**VIT_09s0002g02200 – Protein ROOT HAIR DEFECTIVE 3 homolog in Vitis vinifera**

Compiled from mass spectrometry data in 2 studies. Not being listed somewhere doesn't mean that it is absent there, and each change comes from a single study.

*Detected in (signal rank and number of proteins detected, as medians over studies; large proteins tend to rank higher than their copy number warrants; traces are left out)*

* berry skin | #600 of 1000 (1 study)
* leaf (Vitis vinifera with Grapevine red blotch virus) | #1400 of 3000 (1 study)
* young leaf | #1300 of 2400 (1 study)
* leaf | #1500 of 2900 (1 study)
* young leaf (Vitis vinifera with Grapevine red blotch virus) | #1500 of 2400 (1 study)
* leaf petiole (Vitis vinifera with Grapevine red blotch virus) | #2000 of 4000 (1 study)
* leaf petiole | #2300 of 3900 (1 study)